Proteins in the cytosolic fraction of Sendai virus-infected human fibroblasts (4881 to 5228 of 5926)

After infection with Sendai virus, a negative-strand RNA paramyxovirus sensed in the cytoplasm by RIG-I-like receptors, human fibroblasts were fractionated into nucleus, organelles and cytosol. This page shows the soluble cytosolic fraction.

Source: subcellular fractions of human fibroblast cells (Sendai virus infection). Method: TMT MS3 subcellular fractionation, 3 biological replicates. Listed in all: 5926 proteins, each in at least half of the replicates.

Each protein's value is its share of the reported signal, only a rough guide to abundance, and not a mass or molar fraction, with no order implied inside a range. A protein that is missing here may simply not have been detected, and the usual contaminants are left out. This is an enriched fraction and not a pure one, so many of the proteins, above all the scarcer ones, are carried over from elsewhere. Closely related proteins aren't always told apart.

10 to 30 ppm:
• ABCB10 (ATP-binding cassette sub-family B member 10, mitochondrial)	usual location: mitochondrion
• ACAD10 (Acyl-CoA dehydrogenase family member 10)
• ACTR6 (Actin-related protein 6)	usual location: cytoplasm and cytoskeleton
• ADAM15 (Disintegrin and metalloproteinase domain-containing protein 15)	usual location: endomembrane system and cell junction
• AFAP1L1 (Actin filament-associated protein 1-like 1)	usual location: cytoplasm and cell projection
• AFF3 (AF4/FMR2 family member 3)	usual location: nucleus
• AGFG2 (Arf-GAP domain and FG repeat-containing protein 2)
• AGPAT5 (1-acyl-sn-glycerol-3-phosphate acyltransferase epsilon)	usual location: endoplasmic reticulum and nucleus
• ALAS1 (5-aminolevulinate synthase, non-specific, mitochondrial)	usual location: mitochondrion
• ALG1 (Chitobiosyldiphosphodolichol beta-mannosyltransferase)	usual location: endoplasmic reticulum
• ALMS1 (Centrosome-associated protein ALMS1)	usual location: cytoplasm and cytoskeleton
• AMD1 (S-adenosylmethionine decarboxylase proenzyme)
• ANKRD11 (Ankyrin repeat domain-containing protein 11)	usual location: nucleus
• ANKRD26 (Ankyrin repeat domain-containing protein 26)
• ANTXR1 (Anthrax toxin receptor 1)	usual location: cell membrane and cell projection
• ARFRP1 (ADP-ribosylation factor-related protein 1)	usual location: Golgi
• ARHGEF10L (Rho guanine nucleotide exchange factor 10-like protein)	usual location: cytoplasm
• ARID3A (AT-rich interactive domain-containing protein 3A)	usual location: nucleus and cytoplasm
• ARNT (Aryl hydrocarbon receptor nuclear translocator)	usual location: nucleus
• ASB3 (Ankyrin repeat and SOCS box protein 3)	usual location: cytoplasm
• ATF1 (Cyclic AMP-dependent transcription factor ATF-1)	usual location: nucleus
• ATF6B (Cyclic AMP-dependent transcription factor ATF-6 beta)	usual location: endoplasmic reticulum and nucleus
• ATG2A (Autophagy-related protein 2 homolog A)	usual location: preautophagosomal structure membrane and lipid droplet
• ATP6AP2 (Renin receptor)	usual location: endoplasmic reticulum and lysosome
• ATPAF1 (ATP synthase mitochondrial F1 complex assembly factor 1)	usual location: mitochondrion
• ATRN (Attractin)	usual location: cell membrane and secreted
• B3GAT3 (Galactosylgalactosylxylosylprotein 3-beta-glucuronosyltransferase 3)	usual location: Golgi
• BANP (Protein BANP)	usual location: nucleus and cytoplasm
• BCKDK (Branched-chain alpha-ketoacid dehydrogenase kinase)	usual location: mitochondrion
• BCL2L13 (Bcl-2-like protein 13)	usual location: mitochondrion and nucleus
• BDH1 (D-beta-hydroxybutyrate dehydrogenase, mitochondrial)	usual location: mitochondrion
• BLOC1S5 (Biogenesis of lysosome-related organelles complex 1 subunit 5)
• BORCS7 (BLOC-1-related complex subunit 7)	usual location: lysosome
• BRD7 (Bromodomain-containing protein 7)	usual location: nucleus and chromosome
• BTG3 (Protein BTG3)
• BUD23 (18S rRNA (guanine-N(7))-methyltransferase)	usual location: nucleus and nucleoplasm
• C11orf98 (Uncharacterized protein C11orf98)
• CARNMT1 (Carnosine N-methyltransferase)	usual location: cytoplasm and cytosol
• CAVIN2 (Caveolae-associated protein 2)	usual location: cytoplasm and cytosol
• CCDC14 (Coiled-coil domain-containing protein 14)	usual location: cytoplasm and cytoskeleton
• CCDC59 (Thyroid transcription factor 1-associated protein 26)	usual location: nucleus
• CCDC71L (Coiled-coil domain-containing protein 71L)
• CCM2 (Cerebral cavernous malformations 2 protein)	usual location: cytoplasm
• CCNK (Cyclin-K)	usual location: nucleus
• CCNL2 (Cyclin-L2)	usual location: nucleus and nucleoplasm
• CCNT1 (Cyclin-T1)	usual location: nucleus
• CDC7 (Cell division cycle 7-related protein kinase)	usual location: nucleus
• CDCA5 (Sororin)	usual location: nucleus and chromosome
• CHCHD2P9 (Putative coiled-coil-helix-coiled-coil-helix domain-containing protein CHCHD2P9, mitochondrial)	usual location: mitochondrion
• CHCHD4 (Mitochondrial intermembrane space import and assembly protein 40)	usual location: mitochondrion
• CHD7 (Chromodomain-helicase-DNA-binding protein 7)	usual location: nucleus and nucleolus
• CHMP6 (Charged multivesicular body protein 6)	usual location: endomembrane system and endosome membrane
• CHST14 (Carbohydrate sulfotransferase 14)	usual location: Golgi
• CHST3 (Carbohydrate sulfotransferase 3)	usual location: Golgi
• CLOCK (Circadian locomoter output cycles protein kaput)	usual location: nucleus and cytoplasm
• CMIP (C-Maf-inducing protein)	usual location: nucleus and cytoplasm
• COL16A1 (Collagen alpha-1(XVI) chain)	usual location: secreted and extracellular space
• COMMD5 (COMM domain-containing protein 5)	usual location: cytoplasm and nucleus
• CPT2 (Carnitine O-palmitoyltransferase 2, mitochondrial)	usual location: mitochondrion
• CRIPT (Cysteine-rich PDZ-binding protein)	usual location: cytoplasm and synapse
• CROCC2 (Ciliary rootlet coiled-coil protein 2)
• CSRP3 (Cysteine and glycine-rich protein 3)	usual location: nucleus and cytoplasm
• CST3 (Cystatin-C)	usual location: secreted
• CTSK (Cathepsin K)	usual location: lysosome and secreted
• CXXC1 (CXXC-type zinc finger protein 1)	usual location: nucleus
• DAXX (Death domain-associated protein 6)	usual location: cytoplasm and nucleus
• DCAKD (Dephospho-CoA kinase domain-containing protein)
• DCUN1D3 (DCN1-like protein 3)	usual location: cell membrane and cytoplasm
• DENND1A (DENN domain-containing protein 1A)	usual location: cytoplasmic vesicle and clathrin-coated vesicle membrane
• DENND6A (Protein DENND6A)	usual location: recycling endosome and cytoplasm
• DHRS4 (Dehydrogenase/reductase SDR family member 4)	usual location: peroxisome and nucleus
• DHX34 (Probable ATP-dependent RNA helicase DHX34)
• DHX35 (Probable ATP-dependent RNA helicase DHX35)
• DHX40 (Probable ATP-dependent RNA helicase DHX40)
• DISC1 (Disrupted in schizophrenia 1 protein)	usual location: cytoplasm and cytoskeleton
• DKK3 (Dickkopf-related protein 3)	usual location: secreted
• DNAJB14 (DnaJ homolog subfamily B member 14)	usual location: endoplasmic reticulum and nucleus
• DNAL1 (Dynein axonemal light chain 1)	usual location: cytoplasm and cytoskeleton
• DOCK6 (Dedicator of cytokinesis protein 6)	usual location: cytoplasm and perinuclear region
• DPY30 (Protein dpy-30 homolog)	usual location: nucleus and Golgi
• DUSP11 (RNA/RNP complex-1-interacting phosphatase)	usual location: nucleus
• DYM (Dymeclin)	usual location: cytoplasm and Golgi
• DYSF (Dysferlin)	usual location: cell membrane and sarcolemma
• EAF1 (ELL-associated factor 1)	usual location: nucleus and cajal body
• ECSIT (Evolutionarily conserved signaling intermediate in Toll pathway, mitochondrial)	usual location: cytoplasm and nucleus
• ELF1 (ETS-related transcription factor Elf-1)	usual location: nucleus
• EMSY (BRCA2-interacting transcriptional repressor EMSY)	usual location: nucleus
• ENDOG (Endonuclease G, mitochondrial)	usual location: mitochondrion
• ENTPD4 (Ectonucleoside triphosphate diphosphohydrolase 4)	usual location: cytoplasmic vesicle and autophagosome membrane
• ENTR1 (Endosome-associated-trafficking regulator 1)	usual location: cytoplasm and early endosome
• EPHB2 (Ephrin type-B receptor 2)	usual location: cell membrane and cell projection
• ERGIC2 (Endoplasmic reticulum-Golgi intermediate compartment protein 2)	usual location: endoplasmic reticulum and Golgi
• ETV3 (ETS translocation variant 3)	usual location: nucleus
• EVI2B (Protein EVI2B)	usual location: membrane
• FADS1 (Acyl-CoA (8-3)-desaturase)	usual location: endoplasmic reticulum and mitochondrion
• FAM162A (Protein FAM162A)	usual location: mitochondrion
• FAM193B (Protein FAM193B)	usual location: cytoplasm and nucleus
• FAM76A (Protein FAM76A)
• FARS2 (Phenylalanine--tRNA ligase, mitochondrial)	usual location: mitochondrion
• FAT4 (Protocadherin Fat 4)	usual location: membrane
• FBXL20 (F-box/LRR-repeat protein 20)	usual location: cytoplasm
• FBXW8 (F-box/WD repeat-containing protein 8)	usual location: cytoplasm and perinuclear region
• FCGRT (IgG receptor FcRn large subunit p51)	usual location: cell membrane and endosome membrane
• FGFR1 (Fibroblast growth factor receptor 1)	usual location: cell membrane and nucleus
• FHIP2B (FHF complex subunit HOOK-interacting protein 2B)
• FIS1 (Mitochondrial fission 1 protein)	usual location: mitochondrion and peroxisome
• FOXK2 (Forkhead box protein K2)	usual location: nucleus and cytoplasm
• FOXM1 (Forkhead box protein M1)	usual location: nucleus
• FOXP4 (Forkhead box protein P4)	usual location: nucleus
• FRMD8 (FERM domain-containing protein 8)	usual location: cytoplasm and cytosol
• FRS2 (Fibroblast growth factor receptor substrate 2)	usual location: endomembrane system
• GAB1 (GRB2-associated-binding protein 1)
• GAN (Gigaxonin)	usual location: cytoplasm and cytoskeleton
• GATB (Glutamyl-tRNA(Gln) amidotransferase subunit B, mitochondrial)	usual location: mitochondrion
• GATC (Glutamyl-tRNA(Gln) amidotransferase subunit C, mitochondrial)	usual location: mitochondrion
• GCAT (2-amino-3-ketobutyrate coenzyme A ligase, mitochondrial)	usual location: mitochondrion and nucleus
• GGCX (Vitamin K-dependent gamma-carboxylase)	usual location: endoplasmic reticulum
• GMEB2 (Glucocorticoid modulatory element-binding protein 2)	usual location: nucleus and cytoplasm
• GNA12 (Guanine nucleotide-binding protein subunit alpha-12)	usual location: cell membrane and lateral cell membrane
• GNAO1 (Guanine nucleotide-binding protein G(o) subunit alpha)	usual location: cell membrane and membrane
• GON4L (GON-4-like protein)	usual location: nucleus
• GPC6 (Glypican-6)	usual location: cell membrane and secreted
• GPR107 (Protein GPR107)	usual location: cell membrane and Golgi
• GPR108 (Protein GPR108)	usual location: Golgi
• GPS2 (G protein pathway suppressor 2)	usual location: nucleus and mitochondrion
• GRAMD1A (Protein Aster-A)	usual location: endoplasmic reticulum and cell membrane
• GTF2H2C (General transcription factor IIH subunit 2-like protein)	usual location: nucleus
• GUF1 (Translation factor GUF1, mitochondrial)	usual location: mitochondrion
• HAUS2 (HAUS augmin-like complex subunit 2)	usual location: cytoplasm and cytoskeleton
• IBA57 (Iron-sulfur cluster assembly factor IBA57, mitochondrial)	usual location: mitochondrion
• ICAM5 (Intercellular adhesion molecule 5)	usual location: membrane
• ICE1 (Little elongation complex subunit 1)	usual location: nucleus and cajal body
• ICE2 (Little elongation complex subunit 2)	usual location: nucleus
• ID1 (DNA-binding protein inhibitor ID-1)	usual location: cytoplasm and nucleus
• IFRD2 (Interferon-related developmental regulator 2)
• IKBKE (Inhibitor of nuclear factor kappa-B kinase subunit epsilon)	usual location: cytoplasm and nucleus
• IMP3 (U3 small nucleolar ribonucleoprotein protein IMP3)	usual location: nucleus and nucleolus
• INTS5 (Integrator complex subunit 5)	usual location: nucleus and cytoplasm
• INTS8 (Integrator complex subunit 8)	usual location: nucleus and chromosome
• IQSEC2 (IQ motif and SEC7 domain-containing protein 2)	usual location: cytoplasm
• IRAK1 (Interleukin-1 receptor-associated kinase 1)	usual location: cytoplasm and nucleus
• ISCU (Iron-sulfur cluster assembly enzyme ISCU)	usual location: mitochondrion and cytoplasm
• ITFG1 (T-cell immunomodulatory protein)	usual location: secreted and membrane
• ITGBL1 (Integrin beta-like protein 1)	usual location: secreted
• JMY (Junction-mediating and -regulatory protein)	usual location: nucleus and cytoplasmic vesicle
• JPH2 (Junctophilin-2)	usual location: cell membrane and sarcoplasmic reticulum membrane
• KCNN2 (Small conductance calcium-activated potassium channel protein 2)	usual location: membrane and cytoplasm
• KCTD17 (BTB/POZ domain-containing protein KCTD17)	usual location: cytoplasm
• KDM6A (Lysine-specific demethylase 6A)	usual location: nucleus
• KIAA1191 (Putative monooxygenase p33MONOX)	usual location: cytoplasm
• KLHL20 (Kelch-like protein 20)	usual location: cytoplasm and perinuclear region
• KLHL36 (Kelch-like protein 36)
• KMT2B (Histone-lysine N-methyltransferase 2B)	usual location: nucleus
• KPTN (KICSTOR complex protein kaptin)	usual location: lysosome and cell projection
• L1RE1 (LINE-1 retrotransposable element ORF1 protein)	usual location: nucleus and nucleolus
• L2HGDH (L-2-hydroxyglutarate dehydrogenase, mitochondrial)	usual location: mitochondrion
• LAYN (Layilin)	usual location: membrane
• LDAH (Lipid droplet-associated hydrolase)	usual location: lipid droplet and endoplasmic reticulum
• LENG8 (Leukocyte receptor cluster member 8)
• LIN9 (Protein lin-9 homolog)	usual location: nucleus and nucleoplasm
• LIPA (Lysosomal acid lipase/cholesteryl ester hydrolase)	usual location: lysosome
• LPCAT1 (Lysophosphatidylcholine acyltransferase 1)	usual location: endoplasmic reticulum and Golgi
• LPGAT1 (Acyl-CoA:lysophosphatidylglycerol acyltransferase 1)	usual location: endoplasmic reticulum
• LRCH2 (Leucine-rich repeat and calponin homology domain-containing protein 2)
• LRIG3 (Leucine-rich repeats and immunoglobulin-like domains protein 3)	usual location: cell membrane and cytoplasmic vesicle membrane
• LRP8 (Low-density lipoprotein receptor-related protein 8)	usual location: cell membrane and secreted
• LRRC7 (Leucine-rich repeat-containing protein 7)	usual location: cytoplasm and postsynaptic density
• LRWD1 (Leucine-rich repeat and WD repeat-containing protein 1)	usual location: nucleus and chromosome
• LSM8 (U6 snRNA-associated Sm-like protein LSm8)	usual location: nucleus
• MAML2 (Mastermind-like protein 2)	usual location: nucleus
• MAP4K2 (Mitogen-activated protein kinase kinase kinase kinase 2)	usual location: cytoplasm and basolateral cell membrane
• MATN2 (Matrilin-2)	usual location: secreted
• MAU2 (MAU2 chromatid cohesion factor homolog)	usual location: nucleus and nucleoplasm
• MBD4 (Methyl-CpG-binding domain protein 4)	usual location: nucleus
• MBLAC2 (Acyl-coenzyme A thioesterase MBLAC2)	usual location: endoplasmic reticulum and cell membrane
• MBOAT7 (Membrane-bound acylglycerophosphatidylinositol O-acyltransferase MBOAT7)	usual location: endoplasmic reticulum
• MCAT (Malonyl-CoA-acyl carrier protein transacylase, mitochondrial)	usual location: mitochondrion
• MED13L (Mediator of RNA polymerase II transcription subunit 13-like)	usual location: nucleus
• METTL15 (12S rRNA N(4)-cytidine methyltransferase METTL15)	usual location: mitochondrion
• METTL2B (tRNA N(3)-cytidine methyltransferase METTL2B)	usual location: cytoplasm
• MFF (Mitochondrial fission factor)	usual location: mitochondrion and peroxisome
• MGAT5 (Alpha-1,6-mannosylglycoprotein 6-beta-N-acetylglucosaminyltransferase A)	usual location: Golgi and secreted
• MID2 (Probable E3 ubiquitin-protein ligase MID2)	usual location: cytoplasm and cytoskeleton
• MIEF1 (Mitochondrial dynamics protein MIEF1)	usual location: mitochondrion
• MIER2 (Mesoderm induction early response protein 2)	usual location: nucleus
• MIS18A (Protein Mis18-alpha)	usual location: nucleus and chromosome
• MKRN1 (E3 ubiquitin-protein ligase makorin-1)
• MMTAG2 (Multiple myeloma tumor-associated protein 2)
• MOB2 (MOB kinase activator 2)	usual location: nucleus and cytoplasm
• MRM1 (rRNA methyltransferase 1, mitochondrial)	usual location: mitochondrion
• MRM3 (rRNA methyltransferase 3, mitochondrial)	usual location: mitochondrion
• MRPL17 (Large ribosomal subunit protein bL17m)	usual location: mitochondrion
• MRPL20 (Large ribosomal subunit protein bL20m)	usual location: mitochondrion
• MRPL23 (Large ribosomal subunit protein uL23m)	usual location: mitochondrion
• MRPL38 (Large ribosomal subunit protein mL38)	usual location: mitochondrion
• MRPL57 (Large ribosomal subunit protein mL63)	usual location: mitochondrion
• MRPS11 (Small ribosomal subunit protein uS11m)	usual location: mitochondrion
• MRPS12 (Small ribosomal subunit protein uS12m)	usual location: mitochondrion
• MRPS21 (Small ribosomal subunit protein bS21m)	usual location: mitochondrion
• MTARC2 (Mitochondrial amidoxime reducing component 2)	usual location: mitochondrion and peroxisome
• MTHFSD (Methenyltetrahydrofolate synthase domain-containing protein)
• MTNAP1 (Mitochondrial nucleoid-associated protein 1)	usual location: mitochondrion
• MUL1 (Mitochondrial ubiquitin ligase activator of NFKB 1)	usual location: mitochondrion and peroxisome
• NARF (Nuclear prelamin A recognition factor)	usual location: nucleus
• NCKAP5L (Nck-associated protein 5-like)	usual location: cytoplasm and cytoskeleton
• NDOR1 (NADPH-dependent diflavin oxidoreductase 1)	usual location: cytoplasm and perinuclear region
• NDUFA6 (NADH dehydrogenase [ubiquinone] 1 alpha subcomplex subunit 6)	usual location: mitochondrion
• NDUFAB1 (Acyl carrier protein, mitochondrial)	usual location: mitochondrion
• NDUFAF4 (NADH dehydrogenase [ubiquinone] 1 alpha subcomplex assembly factor 4)	usual location: mitochondrion and membrane
• NEK3 (Serine/threonine-protein kinase Nek3)	usual location: cytoplasm and cell projection
• NFRKB (Nuclear factor related to kappa-B-binding protein)	usual location: nucleus
• NFU1 (NFU1 iron-sulfur cluster scaffold homolog, mitochondrial)	usual location: mitochondrion and cytoplasm
• NGDN (Neuroguidin)	usual location: nucleus and nucleolus
• NHEJ1 (Non-homologous end-joining factor 1)	usual location: nucleus and chromosome
• NHP2 (H/ACA ribonucleoprotein complex subunit 2)	usual location: nucleus and nucleolus
• NHSL1 (NHS-like protein 1)
• NOP10 (H/ACA ribonucleoprotein complex subunit 3)	usual location: nucleus and nucleolus
• NOP9 (Nucleolar protein 9)
• NRG1 (Pro-neuregulin-1, membrane-bound isoform)	usual location: cell membrane and secreted
• NSD1 (Histone-lysine N-methyltransferase, H3 lysine-36 specific)	usual location: nucleus and chromosome
• NSMCE1 (Non-structural maintenance of chromosomes element 1 homolog)	usual location: nucleus and chromosome
• NUP42 (Nucleoporin NUP42)	usual location: nucleus and nuclear pore complex
• NXT2 (NTF2-related export protein 2)	usual location: nucleus and cytoplasm
• OPLAH (5-oxoprolinase)	usual location: cytoplasm and cytosol
• ORC4 (Origin recognition complex subunit 4)	usual location: nucleus
• OTUD1 (OTU domain-containing protein 1)
• PBX3 (Pre-B-cell leukemia transcription factor 3)	usual location: nucleus
• PCCB (Propionyl-CoA carboxylase beta chain, mitochondrial)	usual location: mitochondrion
• PDHX (Pyruvate dehydrogenase protein X component, mitochondrial)	usual location: mitochondrion
• PDSS2 (All trans-polyprenyl-diphosphate synthase PDSS2)	usual location: mitochondrion
• PEX3 (Peroxisomal biogenesis factor 3)	usual location: peroxisome
• PHF1 (PHD finger protein 1)	usual location: nucleus and cytoplasm
• PHF20L1 (PHD finger protein 20-like protein 1)	usual location: nucleus
• PHLPP2 (PH domain leucine-rich repeat-containing protein phosphatase 2)	usual location: cytoplasm and membrane
• PIGK (GPI-anchor transamidase)	usual location: endoplasmic reticulum
• PIP5K1A (Phosphatidylinositol 4-phosphate 5-kinase type-1 alpha)	usual location: cell membrane and cytoplasm
• PIP5K1C (Phosphatidylinositol 4-phosphate 5-kinase type-1 gamma)	usual location: cell membrane and endomembrane system
• PISD (Phosphatidylserine decarboxylase proenzyme, mitochondrial)	usual location: mitochondrion and cytoplasm
• POLD4 (DNA polymerase delta subunit 4)	usual location: nucleus
• POLR3K (DNA-directed RNA polymerase III subunit RPC10)	usual location: nucleus
• POP4 (Ribonuclease P protein subunit p29)	usual location: nucleus and nucleolus
• PPT2 (Lysosomal thioesterase PPT2)	usual location: lysosome
• PRG4 (Proteoglycan 4)	usual location: secreted
• PRPF38A (Pre-mRNA-splicing factor 38A)	usual location: nucleus
• PRR12 (Proline-rich protein 12)	usual location: nucleus and postsynaptic density
• PRR14L (Protein PRR14L)
• PRXL2C (Peroxiredoxin-like 2C)
• PTBP2 (Polypyrimidine tract-binding protein 2)	usual location: nucleus
• PTCD1 (Pentatricopeptide repeat-containing protein 1, mitochondrial)	usual location: mitochondrion
• PTDSS2 (Phosphatidylserine synthase 2)	usual location: endoplasmic reticulum
• PTP4A2 (Protein tyrosine phosphatase type IVA 2)	usual location: cell membrane and early endosome
• R3HDM2 (R3H domain-containing protein 2)	usual location: nucleus
• RAB30 (Ras-related protein Rab-30)	usual location: membrane and Golgi
• RAB31 (Ras-related protein Rab-31)	usual location: Golgi and early endosome
• RAB43 (Ras-related protein Rab-43)	usual location: cytoplasmic vesicle and phagosome
• RAD9A (Cell cycle checkpoint control protein RAD9A)	usual location: nucleus
• RAMAC (RNA guanine-N7 methyltransferase activating subunit)	usual location: nucleus
• RANBP10 (Ran-binding protein 10)	usual location: cytoplasm and cytosol
• RANGRF (Ran guanine nucleotide release factor)	usual location: nucleus and cytoplasm
• RBIS (Ribosomal biogenesis factor)	usual location: nucleus and nucleolus
• RCC1L (RCC1-like G exchanging factor-like protein)	usual location: mitochondrion
• REL (Proto-oncogene c-Rel)	usual location: nucleus
• REPIN1 (DNA-binding protein REPIN1)	usual location: nucleus and cytoplasm
• RGMB (Repulsive guidance molecule B)	usual location: cell membrane and membrane raft
• RIC1 (Guanine nucleotide exchange factor subunit RIC1)	usual location: cytoplasm and cytosol
• RNF13 (E3 ubiquitin-protein ligase RNF13)	usual location: endoplasmic reticulum and late endosome membrane
• RNF146 (E3 ubiquitin-protein ligase RNF146)	usual location: cytoplasm and cytosol
• RNF41 (E3 ubiquitin-protein ligase NRDP1)
• ROBO2 (Roundabout homolog 2)	usual location: membrane
• RPL36AL (Ribosomal protein eL42-like)	usual location: cytoplasm
• RPS6KB2 (Ribosomal protein S6 kinase beta-2)	usual location: cytoplasm and nucleus
• RREB1 (Ras-responsive element-binding protein 1)	usual location: nucleus
• RSRC1 (Serine/Arginine-related protein 53)	usual location: nucleus and cytoplasm
• RSRC2 (Arginine/serine-rich coiled-coil protein 2)
• RYBP (RING1 and YY1-binding protein)	usual location: nucleus and cytoplasm
• SAPCD2 (Suppressor APC domain-containing protein 2)	usual location: cytoplasm and nucleus
• SCAMP1 (Secretory carrier-associated membrane protein 1)	usual location: Golgi and recycling endosome membrane
• SCARA3 (Scavenger receptor class A member 3)	usual location: endoplasmic reticulum and Golgi
• SCD (Stearoyl-CoA desaturase)	usual location: endoplasmic reticulum
• SCLT1 (Sodium channel and clathrin linker 1)	usual location: cytoplasm and cytoskeleton
• SELENOO (Protein adenylyltransferase SelO, mitochondrial)	usual location: mitochondrion
• SEMA5A (Semaphorin-5A)	usual location: membrane
• SENP1 (Sentrin-specific protease 1)	usual location: nucleus and cytoplasm
• SFR1 (Swi5-dependent recombination DNA repair protein 1 homolog)	usual location: nucleus
• SGSM3 (Small G protein signaling modulator 3)	usual location: cytoplasm
• SIDT2 (SID1 transmembrane family member 2)	usual location: lysosome and cell membrane
• SKA2 (Spindle and kinetochore-associated protein 2)	usual location: cytoplasm and cytoskeleton
• SLC27A1 (Long-chain fatty acid transport protein 1)	usual location: cell membrane and endomembrane system
• SMPD1 (Sphingomyelin phosphodiesterase)	usual location: lysosome and lipid droplet
• SNAPC4 (snRNA-activating protein complex subunit 4)	usual location: nucleus
• SNPH (Syntaphilin)	usual location: membrane and synapse
• SNRPE (Small nuclear ribonucleoprotein E)	usual location: cytoplasm and cytosol
• SNX11 (Sorting nexin-11)	usual location: cell membrane and endosome
• SNX30 (Sorting nexin-30)	usual location: early endosome membrane
• SORT1 (Sortilin)	usual location: Golgi and endosome membrane
• SPRYD4 (SPRY domain-containing protein 4)
• SS18 (Protein SSXT)	usual location: nucleus
• SSX2IP (Afadin- and alpha-actinin-binding protein)	usual location: cell junction and adherens junction
• STIL (SCL-interrupting locus protein)	usual location: cytoplasm and cytosol
• STIM2 (Stromal interaction molecule 2)	usual location: endoplasmic reticulum
• STX16 (Syntaxin-16)	usual location: Golgi and cytoplasm
• STX2 (Syntaxin-2)	usual location: membrane
• SUDS3 (Sin3 histone deacetylase corepressor complex component SDS3)	usual location: nucleus
• SUOX (Sulfite oxidase, mitochondrial)	usual location: mitochondrion
• SYTL2 (Synaptotagmin-like protein 2)	usual location: cytoplasm and cell membrane
• TAF9 (Transcription initiation factor TFIID subunit 9)	usual location: nucleus
• TARS2 (Threonine--tRNA ligase, mitochondrial)	usual location: mitochondrion
• THAP12 (52 kDa repressor of the inhibitor of the protein kinase)
• THEM6 (Protein THEM6)	usual location: secreted
• THOC7 (THO complex subunit 7)	usual location: cytoplasm and nucleus
• THTPA (Thiamine-triphosphatase)	usual location: cytoplasm
• TIMMDC1 (Complex I assembly factor TIMMDC1, mitochondrial)	usual location: mitochondrion
• TMEM192 (Transmembrane protein 192)	usual location: lysosome and late endosome
• TMEM245 (Transmembrane protein 245)	usual location: membrane
• TMEM97 (Sigma intracellular receptor 2)	usual location: rough endoplasmic reticulum membrane and nucleus
• TNRC18 (Trinucleotide repeat-containing gene 18 protein)
• TOR3A (Torsin-3A)	usual location: cytoplasm and endoplasmic reticulum
• TOX2 (TOX high mobility group box family member 2)	usual location: nucleus
• TP53 (Cellular tumor antigen p53)	usual location: cytoplasm and nucleus
• TRABD (TraB domain-containing protein)
• TRAPPC14 (Trafficking protein particle complex subunit 14)	usual location: cytoplasm and cytoskeleton
• TRIAP1 (TP53-regulated inhibitor of apoptosis 1)	usual location: mitochondrion
• TRIM11 (E3 ubiquitin-protein ligase TRIM11)	usual location: cytoplasm and nucleus
• TRIM41 (E3 ubiquitin-protein ligase TRIM41)	usual location: cytoplasm and nucleus
• TRMU (Mitochondrial tRNA-specific 2-thiouridylase 1)	usual location: mitochondrion
• TRPM4 (Transient receptor potential cation channel subfamily M member 4)	usual location: cell membrane and endoplasmic reticulum
• TRPS1 (Zinc finger transcription factor Trps1)	usual location: nucleus
• TSSC4 (U5 small nuclear ribonucleoprotein TSSC4)	usual location: nucleus and cytoplasm
• TTC19 (Tetratricopeptide repeat protein 19, mitochondrial)	usual location: mitochondrion
• TUBE1 (Tubulin epsilon chain)	usual location: cytoplasm and cytoskeleton
• TYW3 (tRNA wybutosine-synthesizing protein 3 homolog)
• UBA52 (Ubiquitin-ribosomal protein eL40 fusion protein)	usual location: cytoplasm and nucleus
• UHRF2 (E3 ubiquitin-protein ligase UHRF2)	usual location: nucleus and chromosome
• URB2 (Unhealthy ribosome biogenesis protein 2 homolog)	usual location: nucleus and nucleolus
• UXT (Protein UXT)	usual location: cytoplasm and nucleus
• VEGFC (Vascular endothelial growth factor C)	usual location: secreted
• VEPH1 (Ventricular zone-expressed PH domain-containing protein homolog 1)	usual location: cell membrane
• VEZF1 (Vascular endothelial zinc finger 1)	usual location: nucleus
• VPS13B (Intermembrane lipid transfer protein VPS13B)	usual location: recycling endosome membrane and cytoplasmic vesicle
• VPS13D (Intermembrane lipid transfer protein VPS13D)
• VPS54 (Vacuolar protein sorting-associated protein 54)	usual location: Golgi and membrane
• WDFY2 (WD repeat and FYVE domain-containing protein 2)	usual location: endosome and early endosome
• XPA (DNA repair protein complementing XP-A cells)	usual location: nucleus
• XPR1 (Solute carrier family 53 member 1)	usual location: cell membrane
• ZFPM2 (Zinc finger protein ZFPM2)	usual location: nucleus
• ZNF280C (Zinc finger protein 280C)	usual location: nucleus
• ZNF428 (Zinc finger protein 428)
• ZNF687 (Zinc finger protein 687)	usual location: cytoplasm and nucleus